Title: Proteasome subunit beta type (VIT_04s0008g02850) in Vitis vinifera

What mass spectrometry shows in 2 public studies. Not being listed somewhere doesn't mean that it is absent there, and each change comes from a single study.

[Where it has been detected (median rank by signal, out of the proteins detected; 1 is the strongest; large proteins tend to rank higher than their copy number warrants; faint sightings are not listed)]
leaf petiole (Vitis vinifera with Grapevine red blotch virus) | no. 790 of 4000 (1 study)
leaf petiole | no. 810 of 3900 (1 study)
leaf (Vitis vinifera with Grapevine red blotch virus) | no. 1700 of 3000 (1 study)
young leaf (Vitis vinifera with Grapevine red blotch virus) | no. 1600 of 2400 (1 study)
young leaf | no. 1600 of 2400 (1 study)
leaf | no. 1900 of 2900 (1 study)

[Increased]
berry mesocarp of Niagara Rosada grapevine; post-veraison vs pre-veraison: 2.5× (n=3)
berry mesocarp of Niagara Rosada grapevine; post-veraison vs veraison: 1.8× (n=3)